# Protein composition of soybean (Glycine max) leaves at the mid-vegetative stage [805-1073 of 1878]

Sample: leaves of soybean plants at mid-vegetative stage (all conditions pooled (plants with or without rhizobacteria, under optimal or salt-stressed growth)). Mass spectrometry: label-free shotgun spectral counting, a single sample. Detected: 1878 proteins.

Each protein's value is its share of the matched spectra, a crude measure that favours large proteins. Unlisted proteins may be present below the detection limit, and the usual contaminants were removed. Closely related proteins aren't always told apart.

| Gene | Protein name | Share (ppm) |
| --- | --- | --- |
| LOC100783333 | Uncharacterized protein | 300 |
| LOC100810403 | Plastid lipid-associated protein/fibrillin conserved domain-containing protein | 300 |
| GmSGT2 | Soyasapogenol B glucuronide galactosyltransferase | 300 |
| LOC100792329 | Adenylosuccinate synthetase, chloroplastic | 300 |
| LOC100817941 | 26S proteasome non-ATPase regulatory subunit 1 homolog | 300 |
| LOC100809106 | Lysine--tRNA ligase | 300 |
| LOC100812330 | Alpha-galactosidase | 300 |
| LOC100785827 | ATP-dependent Clp protease proteolytic subunit | 300 |
| LOC100801791 | NADP-dependent oxidoreductase domain-containing protein | 300 |
| LOC100779706 | RNA helicase | 300 |
| LOC100818990 | dihydropyrimidine dehydrogenase (NADP(+)) | 300 |
| LOC100797626 | Lipoxygenase | 300 |
| LOC100812117 | 40S ribosomal protein S16 | 300 |
| LOC100500669 | NAD(P)H-quinone oxidoreductase subunit O, chloroplastic | 300 |
| LOC100788630 | Peptidase A1 domain-containing protein | 300 |
| GLYMA_09G171600 | Annexin | 300 |
| GLYMA_16G142600 | V-type proton ATPase subunit H | 300 |
| LOC100776063 | Acid phosphatase | 300 |
| GLYMA_13G290700 | phosphoenolpyruvate carboxylase | 300 |
| LOC100794623 | CRAL-TRIO domain-containing protein | 300 |
| LOC100794574 | Tr-type G domain-containing protein | 300 |
| LOC100775837 | Peroxidase | 270 |
| LOC100790557 | Thioredoxin reductase | 270 |
| LOC100812341 | S-adenosylmethionine synthase | 270 |
| LOC100783172 | N-acyl-aliphatic-L-amino acid amidohydrolase | 270 |
| GLYMA_13G189500 | Cysteine proteinase inhibitor | 270 |
| LOC100781483 | Cyclase | 270 |
| LOC100787105 | Small ribosomal subunit protein uS5c | 270 |
| LOC100782001 | Succinate--CoA ligase | 270 |
| LOC100802236 | Calnexin homolog | 270 |
| LOC100804455 | PCI domain-containing protein | 270 |
| LOC100500087 | 40S ribosomal protein S18 | 270 |
| LOC100776785 | MBD domain-containing protein | 270 |
| GLYMA_01G201000 | Large ribosomal subunit protein uL11c | 270 |
| LOC100781250 | Pyruvate dehydrogenase E1 component subunit alpha | 270 |
| LOC100814521 | Delta(24)-sterol reductase | 270 |
| C6T8A2 | Beta-glucosidase | 270 |
| LOC100809968 | HP domain-containing protein | 270 |
| LOC100814518 | Chorismate synthase | 270 |
| LOC100799192 | Cupin type-2 domain-containing protein | 270 |
| GLYMA_19G237700 | Glutathione synthetase | 270 |
| LOC100787558 | Sulfite oxidase | 270 |
| MT2 | Malonyltransferase | 270 |
| GLYMA_13G289300 | Ras-related protein Rab11D | 270 |
| LOC100796226 | NADH:flavin oxidoreductase/NADH oxidase N-terminal domain-containing protein | 270 |
| LOC100817294 | Uncharacterized protein | 270 |
| LOC100812151 | P-type Ca(2+) transporter | 270 |
| LOC100499895 | Developmentally-regulated plasma membrane polypeptide | 270 |
| LOC100789895 | GST N-terminal domain-containing protein | 270 |
| DIR22 | Dirigent protein | 270 |
| LOC100815624 | Uncharacterized protein | 270 |
| LOC100780778 | ATP synthase subunit delta', mitochondrial | 270 |
| LOC100795875 | Uncharacterized protein | 270 |
| LOC100499674 | Outer envelope pore protein 16, chloroplastic | 270 |
| LOC100812294 | Glutamine cyclotransferase | 270 |
| CYP48 | PPIase cyclophilin-type domain-containing protein | 270 |
| GLYMA_13G275800 | Phytocyanin domain-containing protein | 270 |
| LOC100306662 | Uncharacterized protein | 270 |
| LOC100806258 | ATP-dependent Clp protease proteolytic subunit | 270 |
| LOC100527725 | Ribosomal protein L37 | 270 |
| LOC100170694 | Cysteine proteinase | 270 |
| LOC100808944 | 4-coumarate--CoA ligase | 270 |
| GLYMA_17G002400 | 2-C-methyl-D-erythritol 4-phosphate cytidylyltransferase, chloroplastic | 270 |
| LOC100780194 | Synechocystis YCF37 | 270 |
| LOC100795507 | 60S ribosomal protein L36 | 270 |
| LOC100500060 | Glutaredoxin domain-containing protein | 270 |
| LOC100500046 | 60S ribosomal protein L21 | 270 |
| Q38IW8 | Triosephosphate isomerase | 270 |
| LOC100796947 | folate gamma-glutamyl hydrolase | 270 |
| LOC100812918 | 2-isopropylmalate synthase | 270 |
| LOC100777060 | leucine--tRNA ligase | 270 |
| LOC100791893 | PCI domain-containing protein | 270 |
| LOC100788347 | Probable N-acetyl-gamma-glutamyl-phosphate reductase, chloroplastic | 270 |
| LOC100788271 | Alanine--tRNA ligase | 270 |
| LOC100808939 | acetate--CoA ligase | 270 |
| LOC100814149 | Coatomer subunit gamma | 270 |
| LOC100527222 | Stress-related protein | 270 |
| LOC100798235 | Tripeptidyl-peptidase 2 | 270 |
| LOC100789764 | Phospho-2-dehydro-3-deoxyheptonate aldolase | 270 |
| LOC100818193 | Pyruvate kinase | 270 |
| LOC100804529 | Prohibitin | 270 |
| LOC100790393 | MPN domain-containing protein | 270 |
| LOC100800397 | Sucrose-phosphatase | 270 |
| CYP47 | PPIase cyclophilin-type domain-containing protein | 270 |
| LOC100792664 | PsbP C-terminal domain-containing protein | 270 |
| GLYMA_01G177700 | Xaa-Pro aminopeptidase | 270 |
| LOC100803649 | NADP-dependent oxidoreductase domain-containing protein | 270 |
| LOC100796717 | Glucose-1-phosphate adenylyltransferase | 270 |
| LOC100305482 | NAD(P)H dehydrogenase (quinone) | 270 |
| LOC100802570 | Uncharacterized protein | 270 |
| LOC100802032 | Ferredoxin--NADP reductase, chloroplastic | 270 |
| LOC100817949 | D-3-phosphoglycerate dehydrogenase | 270 |
| LOC100806292 | RRM domain-containing protein | 270 |
| LOC100779355 | Phosphoserine aminotransferase | 270 |
| LOC100778257 | 2-hydroxyacyl-CoA lyase | 240 |
| GLYMA_13G183200 | Tyrosinase copper-binding domain-containing protein | 240 |
| LOC100776005 | Uncharacterized protein | 240 |
| LOC100799344 | Malic enzyme | 240 |
| LOC100777972 | Uncharacterized protein | 240 |
| LOC100794078 | Probable 6-phosphogluconolactonase | 240 |
| LOC100499635 | Serine hydroxymethyltransferase | 240 |
| H4 | G.max mRNA from stress-induced gene (H4) | 240 |
| LOC100815780 | Coatomer subunit beta' | 240 |
| LOC100803139 | ATP-dependent 6-phosphofructokinase | 240 |
| LOC100796209 | Probable bifunctional methylthioribulose-1-phosphate dehydratase/enolase-phosphatase E1 | 240 |
| LOC100785706 | UspA domain-containing protein | 240 |
| LOC100500578 | NADH:ubiquinone oxidoreductase intermediate-associated protein 30 domain-containing protein | 240 |
| LOC100787109 | inorganic diphosphatase | 240 |
| LOC100802469 | Coatomer subunit beta | 240 |
| LOC100500579 | Uncharacterized protein | 240 |
| LOC100786122 | Sedoheptulose-1,7-bisphosphatase, chloroplastic | 240 |
| LOC100527009 | ATP synthase subunit b', chloroplastic | 240 |
| LOC100820335 | Chlorophyll a-b binding protein, chloroplastic | 240 |
| GLYMA_14G038500 | Cysteine proteinase inhibitor | 240 |
| MIPS4 | inositol-3-phosphate synthase | 240 |
| CYP14 | Peptidyl-prolyl cis-trans isomerase | 240 |
| GLYMA_17G125700 | Chloroplast RNA binding protein | 240 |
| TIL | Temperature-induced lipocalin | 240 |
| O04104 | Uricase-2 isozyme 2 | 240 |
| LOC100813011 | ADF-H domain-containing protein | 240 |
| LOC100306676 | Cyanobacterial aminoacyl-tRNA synthetase CAAD domain-containing protein | 240 |
| LOC100790668 | Cyanobacterial aminoacyl-tRNA synthetase CAAD domain-containing protein | 240 |
| LOC100776794 | Uncharacterized protein | 240 |
| LOC100811326 | Isopropylmalate dehydrogenase-like domain-containing protein | 240 |
| LOC100785169 | Arf-GAP domain-containing protein | 240 |
| LOC100816536 | Uncharacterized protein | 240 |
| LOC100804934 | Chlorophyll a-b binding protein, chloroplastic | 240 |
| LOC100785276 | PsbP C-terminal domain-containing protein | 240 |
| LOC100819067 | 40S ribosomal protein S17 | 240 |
| LOC100786069 | Clp R domain-containing protein | 240 |
| LOC100500058 | MD-2-related lipid-recognition domain-containing protein | 240 |
| LOC100499761 | Uncharacterized protein | 240 |
| LOC100527683 | SKP1-like protein | 240 |
| LOC100776168 | AAA+ ATPase domain-containing protein | 240 |
| Q948P6 | Ferritin-3, chloroplastic | 240 |
| LOC547654 | Uncharacterized protein | 240 |
| LOC100037475 | Calreticulin | 240 |
| LOC100788687 | Protein disulfide-isomerase | 240 |
| LOC100811084 | phosphopyruvate hydratase | 240 |
| cp4epsps | 3-phosphoshikimate 1-carboxyvinyltransferase | 240 |
| LOC100305981 | Large ribosomal subunit protein uL13c | 240 |
| LOC100818483 | 6,7-dimethyl-8-ribityllumazine synthase | 240 |
| LOC100527293 | Large ribosomal subunit protein uL15/eL18 domain-containing protein | 240 |
| LOC100499779 | Embryo-specific protein ATS3B | 240 |
| LOC100499718 | Photosystem I reaction center subunit V, chloroplastic | 240 |
| LOC100499664 | Proteasome subunit beta | 240 |
| GLYMA_06G317400 | 60S ribosomal protein L11 | 240 |
| LOC100783903 | Histone H2A | 240 |
| LOC100814965 | Long-chain-fatty-acid--CoA ligase | 240 |
| LOC100809120 | 3-deoxy-8-phosphooctulonate synthase | 240 |
| LOC100807863 | Ycf54-like protein | 240 |
| LOC100818625 | Rieske domain-containing protein | 240 |
| LOC100813121 | SAM domain-containing protein | 240 |
| LOC100305670 | PsbP C-terminal domain-containing protein | 240 |
| LOC100786142 | Rhodanese domain-containing protein | 240 |
| LOC100793768 | Probable quinone oxidoreductase | 240 |
| LOC100791599 | DJ-1/PfpI domain-containing protein | 240 |
| CYP11 | Peptidyl-prolyl cis-trans isomerase | 240 |
| LOC100305663 | Uncharacterized protein | 240 |
| LOC100783843 | Ricin B lectin domain-containing protein | 240 |
| LOC106795490 | BED-type domain-containing protein | 240 |
| LOC100814379 | PCI domain-containing protein | 240 |
| LOC100776580 | RCC1-like domain-containing protein | 240 |
| LOC100793519 | Rubisco accumulation factor 1 C-terminal domain-containing protein | 240 |
| LOC102666289 | L-ascorbate oxidase | 240 |
| LOC100785837 | C2 NT-type domain-containing protein | 240 |
| LOC100499795 | Proteasome subunit beta | 240 |
| LOC100805072 | Coatomer subunit alpha | 240 |
| KTI-2 | Kunitz trypsin protease inhibitor | 240 |
| LOC100810328 | Protein TIC110, chloroplastic | 240 |
| LOC100792750 | glycerophosphodiester phosphodiesterase | 240 |
| LOC100808141 | glutathione transferase | 240 |
| LOC100818028 | transketolase | 240 |
| LOC100802919 | NAD(P)-binding domain-containing protein | 240 |
| LOC100800020 | RNA helicase | 240 |
| LOC100526984 | Uncharacterized protein | 240 |
| LOC100803796 | Eukaryotic translation initiation factor 3 subunit A | 240 |
| LOC100793485 | Eukaryotic translation initiation factor 3 subunit I | 240 |
| LOC100797411 | peptidylprolyl isomerase | 240 |
| LOC100305494 | UspA domain-containing protein | 240 |
| LOC100785157 | Thioredoxin-like protein Clot | 240 |
| LOC100815146 | Glycosyltransferase | 240 |
| LOC100797268 | Rubisco LSMT substrate-binding domain-containing protein | 240 |
| LOC100818038 | ATP-dependent Clp protease proteolytic subunit | 240 |
| LOC100784434 | Phospholipase D | 240 |
| P29136 | Metalloendoproteinase 1 | 240 |
| GLYMA_12G001900 | CRAL-TRIO domain-containing protein | 210 |
| LOC100802449 | Uncharacterized protein | 210 |
| LOC100499846 | Uncharacterized protein | 210 |
| LOC100813501 | Obg-like ATPase 1 | 210 |
| LOC100795038 | Cupin type-1 domain-containing protein | 210 |
| LOC100499966 | peptidylprolyl isomerase | 210 |
| LOC100793462 | Glucose-6-phosphate 1-dehydrogenase | 210 |
| Q94IC4 | Ferritin-2, chloroplastic | 210 |
| LOC100499921 | Ribosomal eL28/Mak16 domain-containing protein | 210 |
| LOC100305642 | Ras-related protein Rab7 | 210 |
| Q39817 | Calnexin homolog | 210 |
| LOC100306699 | 60S ribosomal protein L23 | 210 |
| GLYMA_16G008900 | Uncharacterized protein | 210 |
| LOC100787183 | T-complex protein 1 subunit epsilon | 210 |
| GLYMA_17G030100 | Bet v I/Major latex protein domain-containing protein | 210 |
| LOC100793450 | Proline iminopeptidase | 210 |
| LOC100797867 | dihydropyrimidinase | 210 |
| LOC100820573 | Phosphoribulokinase/uridine kinase domain-containing protein | 210 |
| LOC100790249 | Dienelactone hydrolase domain-containing protein | 210 |
| LOC100791104 | SUF system FeS cluster assembly SufBD core domain-containing protein | 210 |
| CYN | Cyanate hydratase | 210 |
| LOC100791538 | NAD(P)-binding domain-containing protein | 210 |
| LOC100817195 | CN hydrolase domain-containing protein | 210 |
| LOC100499800 | 40S ribosomal protein S19 | 210 |
| LOC548028 | 3-oxoacyl-[acyl-carrier-protein] synthase I, chloroplastic | 210 |
| CHI1A | Chalcone--flavanone isomerase 1A | 210 |
| LOC100812168 | CP12 domain-containing protein | 210 |
| LOC100805702 | Cysteine proteinase | 210 |
| LOC100786828 | Large ribosomal subunit protein uL4 C-terminal domain-containing protein | 210 |
| LOC100788585 | threonine synthase | 210 |
| LOC100793715 | glucan endo-1,3-beta-D-glucosidase | 210 |
| CHI4A | Chalcone-flavonone isomerase family protein | 210 |
| rpl16 | Large ribosomal subunit protein uL16c | 210 |
| LOC100306661 | Uncharacterized protein | 210 |
| atp8 | H(+)-transporting two-sector ATPase | 210 |
| LOC100808049 | Protein FATTY ACID EXPORT 3, chloroplastic | 210 |
| LOC100792416 | EF-hand domain-containing protein | 210 |
| LOC100811697 | Small ribosomal subunit protein uS9c | 210 |
| LOC100786143 | J domain-containing protein | 210 |
| LOC100794013 | nicotinate-nucleotide diphosphorylase (carboxylating) | 210 |
| LOC100814766 | FAS1 domain-containing protein | 210 |
| LOC548073 | Methyltransferase | 210 |
| LOC100814825 | Hyaluronan/mRNA-binding protein domain-containing protein | 210 |
| LOC100805203 | Eukaryotic translation initiation factor 3 subunit C | 210 |
| LOC100809613 | RRM domain-containing protein | 210 |
| LOC100806814 | 3-oxoacyl-[acyl-carrier-protein] reductase | 210 |
| LOC100795994 | H15 domain-containing protein | 210 |
| LOC100809737 | 3-isopropylmalate dehydratase | 210 |
| LOC100815200 | Large ribosomal subunit protein bL27c | 210 |
| LOC100499862 | 40S ribosomal protein S26 | 210 |
| LOC100791148 | Stress-response A/B barrel domain-containing protein | 210 |
| LOC100809163 | Riboflavin synthase | 210 |
| LOC100792057 | Carboxypeptidase | 210 |
| CYP34 | Peptidyl-prolyl cis-trans isomerase | 210 |
| SNAP18 | Alpha-SNAP protein | 210 |
| LOC100809006 | Band 7 domain-containing protein | 210 |
| LOC100811706 | Acetate/butyrate--CoA ligase AAE7, peroxisomal | 210 |
| CBP | Putative calmodulin-binding protein | 210 |
| LOC100819369 | RuBisCO large subunit-binding protein subunit beta, chloroplastic | 210 |
| fusA1 | Elongation factor G-1, chloroplastic | 210 |
| ALDH11A2 | NADP-dependent glyceraldehyde-3-phosphate dehydrogenase | 210 |
| LOC100819224 | ATP synthase delta chain, chloroplastic | 210 |
| LOC100777821 | RRM domain-containing protein | 210 |
| LOC100527202 | Embryo-specific protein 3 | 210 |
| LOC100500015 | Cytochrome c domain-containing protein | 210 |
| LOC100778174 | MPN domain-containing protein | 210 |
| LOC100500328 | Uncharacterized protein | 210 |
| LOC100527375 | CBS domain-containing protein | 210 |
| LOC100500293 | FAS1 domain-containing protein | 210 |
| LOC100306555 | Thioredoxin domain-containing protein | 210 |
| LOC100813682 | Enoyl reductase (ER) domain-containing protein | 210 |
| C6TL20 | Uncharacterized protein | 210 |
| LOC100806848 | Dolichyl-diphosphooligosaccharide--protein glycosyltransferase 48 kDa subunit | 210 |
| LOC100783572 | EF-hand domain-containing protein | 210 |
| LOC100784258 | L-ascorbate peroxidase | 210 |
| LOC100781396 | Fe-S cluster assembly factor HCF101, chloroplastic | 210 |
| LOC100811797 | Eukaryotic translation initiation factor 3 subunit F | 210 |
| LOC100789438 | Uncharacterized protein | 210 |
| LOC100818180 | ATP citrate synthase | 210 |
| LOC100799014 | RRM domain-containing protein | 210 |
| LOC100780845 | PCI domain-containing protein | 210 |
| LOC100791679 | Tocopherol cyclase | 210 |
| LOC100780790 | MGS-like domain-containing protein | 210 |